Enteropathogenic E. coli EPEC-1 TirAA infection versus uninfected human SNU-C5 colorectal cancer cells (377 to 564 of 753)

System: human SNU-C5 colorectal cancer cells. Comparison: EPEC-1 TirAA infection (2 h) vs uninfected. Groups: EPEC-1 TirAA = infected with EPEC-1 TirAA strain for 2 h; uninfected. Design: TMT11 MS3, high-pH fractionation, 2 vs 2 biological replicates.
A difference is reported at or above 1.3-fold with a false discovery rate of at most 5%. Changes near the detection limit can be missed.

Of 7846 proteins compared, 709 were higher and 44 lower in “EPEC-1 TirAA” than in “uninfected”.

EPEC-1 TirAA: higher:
Gene	Protein id	Fold
fabB	P0A953	38x
pntA	P07001	38x
efeO	P0AB24	38x
rpmF	P0A7N4	38x
ompF	P02931	38x
menB	P0ABU0	38x
topA	P06612	38x
serC	P23721	38x
gfcE	P0A932	38x
sodB	P0AGD3	37x
secD	P0AG90	37x
hisF	P60664	37x
glnA	P0A9C5	37x
manZ	P69805	37x
hupB	P0ACF4	37x
pstS	P0AG82	37x
dacC	P08506	37x
yegR	P76406	37x
yiaF	P0ADK0	37x
aspS	P21889	37x
gcvT	P27248	37x
glyQ	P00960	37x
recA	P0A7G6	37x
lptE	P0ADC1	36x
rpsH	P0A7W7	36x
acrA	P0AE06	36x
guaB	P0ADG7	36x
pdxJ	P0A794	36x
mreB	P0A9X4	36x
phoU	P0A9K7	36x
iscS	P0A6B7	35x
feoA	P0AEL3	35x
uxuA	P24215	35x
fabI	P0AEK4	35x
glyS	P00961	35x
uxaC	P0A8G3	35x
galF	P0AAB6	35x
ygiF	P30871	35x
fabZ	P0A6Q6	35x
cmk	P0A6I0	35x
pykA	P21599	35x
sucC	P0A836	34x
gnd	P00350	34x
entF	P11454	34x
yhjJ	P37648	34x
rpoD	P00579	34x
gpmA	P62707	34x
map	P0AE18	34x
pheT	P07395	34x
hdhA	P0AET8	33x
rodZ	P27434	33x
btuE	P06610	33x
eco	P23827	33x
rsfS	P0AAT6	33x
glpT	P08194	33x
gltB	P09831	33x
ilvC	P05793	33x
ilvD	P05791	33x
hisJ	P0AEU0	32x
thrS	P0A8M3	32x
mnmA	P25745	32x
hisS	P60906	32x
asnS	P0A8M0	32x
lipA	P60716	32x
dacA	P0AEB2	32x
yggX	P0A8P3	32x
dnaJ	P08622	32x
rplB	P60422	32x
phoP	P23836	32x
surA	P0ABZ6	31x
glk	P0A6V8	31x
ybaB	P0A8B5	31x
bglA	Q46829	31x
oppA	P23843	31x
yggE	P0ADS6	31x
yhbY	P0AGK4	31x
gfcC	P75883	30x
cysB	P0A9F3	30x
metG	P00959	30x
fes	P13039	30x
lepA	P60785	30x
moeA	P12281	30x
deoC	P0A6L0	30x
ygiC	P0ADT5	30x
yidC	P25714	30x
bamD	P0AC02	30x
yajG	P0ADA5	30x
cbpA	P36659	30x
livK	P04816	30x
katG	P13029	29x
gyrA	P0AES4	29x
trhP	P76403	29x
rluB	P37765	29x
ybeZ	P0A9K3	29x
ettA	P0A9W3	29x
def	P0A6K3	29x
glgC	P0A6V1	29x
uvrY	P0AED5	29x
uspG	P39177	29x
rapA	P60240	29x
pepA	P68767	28x
artI	P30859	28x
mlaD	P64604	28x
dolP	P64596	28x
argP	P0A8S1	28x
ompA	P0A910	28x
rlmL	P75864	28x
glnK	P0AC55	28x
rnb	P30850	27x
zapG	P0ADW3	27x
hemE	P29680	27x
thrC	P00934	27x
aroK	P0A6D7	27x
rplK	P0A7J7	27x
gnsA	P0AC92	27x
kdsB	P04951	27x
metK	P0A817	27x
valS	P07118	27x
acnB	P36683	27x
tatA	P69428	27x
mrp	P0AF08	27x
waaY	P27240	27x
glmU	P0ACC7	27x
clpB	P63284	27x
galU	P0AEP3	27x
ghrB	P37666	27x
era	P06616	26x
narH	P11349	26x
yqhD	Q46856	26x
pyrG	P0A7E5	26x
deaD	P0A9P6	26x
glpK	P0A6F3	26x
pepD	P15288	26x
thrA	P00561	26x
rpsM	P0A7S9	26x
pckA	P22259	26x
rho	P0AG30	26x
gph	P32662	26x
gdhA	P00370	26x
cysS	P21888	26x
ppiD	P0ADY1	26x
speD	P0A7F6	26x
ftnA	P0A998	25x
frc	P69902	25x
ibpA	P0C054	25x
fre	P0AEN1	25x
rplQ	P0AG44	25x
trmJ	P0AE01	25x
hflK	P0ABC7	25x
gltA	P0ABH7	25x
yibT	Q2M7R5	25x
nrdB	P69924	25x
hldE	P76658	25x
purB	P0AB89	25x
aspA	P0AC38	25x
damX	P11557	25x
ycdY	P75915	25x
ispB	P0AD57	25x
gltX	P04805	25x
fmt	P23882	25x
bglX	P33363	25x
ydhR	P0ACX3	25x
fabD	P0AAI9	25x
mdoD	P40120	25x
queF	Q46920	25x
dsbC	P0AEG6	24x
frsA	P04335	24x
frdB	P0AC47	24x
asnB	P22106	24x
galM	P0A9C3	24x
rdgC	P36767	24x
gmhA	P63224	24x
pyrI	P0A7F3	24x
hisG	P60757	24x
dapB	P04036	24x
speE	P09158	24x
ilvE	P0AB80	23x
yeaR	P64488	23x
carA	P0A6F1	23x
yfbU	P0A8W8	23x
fklB	P0A9L3	23x
speG	P0A951	23x
ptrA	P05458	23x
ddlA	P0A6J8	23x
leuD	P30126	23x
ppnN	P0ADR8	23x
sppA	P08395	23x
gltI	P37902	22x